Title: Tpst2, Protein-tyrosine sulfotransferase 2 in Mus musculus

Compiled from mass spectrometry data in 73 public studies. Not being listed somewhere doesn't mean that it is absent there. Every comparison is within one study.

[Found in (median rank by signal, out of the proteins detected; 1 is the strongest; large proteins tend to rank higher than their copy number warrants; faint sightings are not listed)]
• sperm [#380 of 4200 (1 study)]
• MIN6 cells [#1200 of 8300 (1 study)]
• Y1 cells [#1200 of 3400 (1 study)]
• subcutaneous adipose tissue [#1900 of 8700 (1 study)]
• visceral adipose tissue [#2100 of 8700 (1 study)]
• podocytes [#2700 of 7400 (1 study)]
• liver endothelial cells [#2100 of 4100 (1 study)]
• C2C12 myotubes [#2600 of 5300 (2 studies, 2500 to 2700)]
• pericytes [#2600 of 5000 (1 study)]
• GT1-7 cells [#2400 of 4200 (1 study)]
• microglia [#3200 of 6700 (6 studies, 2700 to 6300)]
• ovary [#3100 of 5900 (1 study)]
• C2C12 cells [#3600 of 7200 (1 study)]
• Hoxb8-derived neutrophils [#2700 of 3900 (1 study)]
• forearm bone [#3400 of 6400 (1 study)]
• pancreatic islets [#4000 of 8400 (3 studies, 2900 to 5200)]
• primary myoblasts [#3700 of 6000 (1 study)]
• liver sinusoidal endothelial cells [#3800 of 6500 (1 study)]
• CD8 T cells [#4000 of 6900 (3 studies, 3200 to 4800)]
• J774A.1 cells [#3800 of 5900 (1 study)]
• embryonic fibroblasts [#4400 of 8000 (6 studies, 2700 to 4900)]
• Th17 cells [#3800 of 6000 (1 study)]
• blood myeloid cells [#3900 of 6000 (1 study)]
• fibroblasts [#4600 of 7900 (1 study)]
• hepatocytes [#4500 of 7700 (2 studies, 4400 to 4600)]
• N9 microglia [#4100 of 6300 (1 study)]
• spinal cord macrophages [#4800 of 8400 (1 study)]
• liver [#4800 of 8300 (6 studies, 3900 to 5700)]
• NSC-34 cells [#4200 of 6300 (1 study)]
• γδT17 cells [#4200 of 6100 (1 study)]
• bone marrow-derived macrophages [#4800 of 8000 (2 studies, 4200 to 5400)]
• lung fibroblasts [#4500 of 7100 (1 study)]
• femur [#4300 of 6200 (1 study)]
• embryonic stem cells [#4700 of 7500 (2 studies, 4000 to 5400)]
• tenocytes [#4300 of 6200 (1 study)]
• NIH-3T3 cells [#4500 of 6800 (1 study)]
• cortical astrocytes [#4400 of 6500 (1 study)]
• spleen [#5100 of 8100 (3 studies, 3700 to 5300)]
• kidney [#7000 of 11000 (1 study)]
• brain [#7000 of 11000 (1 study)]

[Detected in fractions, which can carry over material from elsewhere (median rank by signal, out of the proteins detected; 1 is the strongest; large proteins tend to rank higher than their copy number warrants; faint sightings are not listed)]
• small intestinal epithelial cells, membranes [#1100 of 6400 (1 study)]

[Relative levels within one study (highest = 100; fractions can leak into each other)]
• microglia 100, cultured microglia 17, BV-2 cells 5
• fractions of 4T1 cells: motile vesicles 100, blebbisomes 48, 2800 g pellet 32, small extracellular vesicles 12, down to large extracellular vesicles 10

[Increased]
• Compound 27 Elovl1 inhibitor (7 days) vs vehicle — membrane fraction of bone marrow cells from INR leukemic mice co-cultured with bone marrow endothelial cells — 1.6x (n=3)
• CD3/CD28 activation for 48 h vs non-stimulated, empty vector — primary CD4+ T cells from mice transduced with an empty vector — 2.1x (n=4)
• wild-type C. rodentium-attached cells (6 dpi) vs uninfected — EpCAM+ colonic epithelial cells sorted from distal colon of C57BL/6 mice — 1.8x (n=3)
• CRM12 C. rodentium-attached cells (6 dpi) vs uninfected — EpCAM+ colonic epithelial cells sorted from distal colon of C57BL/6 mice — 1.5x (n=3)
• Beng50 vs untreated, wild-type cells — cultured mouse cells with wild-type ZNG1 — quantified only in WT Beng50 (n=4)
• CYLD-deficient vs wild-type, day 3 of reprogramming — mouse embryonic fibroblasts and early iPSC colonies during reprogramming with Yamanaka factors — 1.9x (n=3)
• CYLD-deficient vs wild-type, day 4 of reprogramming — mouse embryonic fibroblasts and early iPSC colonies during reprogramming with Yamanaka factors — 1.5x (n=3)
• day 3 vs day 0 of reprogramming, CYLD-deficient — mouse embryonic fibroblasts and early iPSC colonies during reprogramming with Yamanaka factors — 1.5x (n=3)
• 50 nM rapamycin (40 h) vs DMSO in Ctu1 knockout cells — mouse EPP2 pancreatic cancer cells with doxycycline-induced Cas9 — 1.6x (n=5)
• Lrrc58 siRNA B vs scramble siRNA — primary hepatocytes isolated from mouse liver, cultured — 1.3x (n=5)
• day 4 neutrophils vs day 0 progenitors, control cells — neutrophils differentiated from mouse Hoxb8 cells for 4 days vs mouse Hoxb8 cell-derived progenitors, before differentiation — 2.2x (n=3)
• DEN-induced tumor vs saline-treated liver — mitochondria isolated from liver of adult C3H/HeJ mice — 3x (n=8)
• hepatocyte-specific Atg7 knockout vs control — cytoplasmic fraction of livers from 3-month-old C57BL/6 mice — 4.2x
• hepatocyte Atg7 knockout with p62 S351A vs control — cytoplasmic fraction of livers from 3-month-old C57BL/6 mice — 2.9x
• C26 tumour-bearing cachexia vs PBS control, both vehicle-treated — liver of adult male CD2F1 mice — 1.6x (n=4)
• 32 °C vs 37 °C, both in 350 mOsm/l medium — quiescent primary lung fibroblasts from mice, grown to confluence in culture — 1.3x (n=2)
• low arginine vs normal arginine medium, both with GCN2iB — mouse MBEC4 brain microvascular endothelial cells — 1.5x (n=3)
• early pachytene vs zygotene spermatocytes — sorted male germ cells from mouse testis — quantified only in Early pachytene (n=3)

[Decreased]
• Ant2 knockout vs wild type — CD8 T cells from spleen of mice — quantified only in Wild type (n=5)
• 72 h of epiblast-like cell induction vs untreated — mouse embryonic stem cells (E14TG2a) differentiated towards epiblast-like cells — 2.2x (n=4)
• 4 weeks vs 1 week of age — kidney of C57BL/6J mice — 1.8x (n=10)
• Ndufs4 knockout vs non-targeting control — allograft tumors of mouse melanoma cells grown in C57BL/6 mice — 1.4x (n=4)

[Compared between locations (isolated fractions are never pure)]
• MoVes vs small EVs — extracellular vesicles from mouse 4T1 breast cancer cells — 9.8x higher (n=3)
• MoVes vs large EVs — extracellular vesicles from mouse 4T1 breast cancer cells — 8x higher (n=3)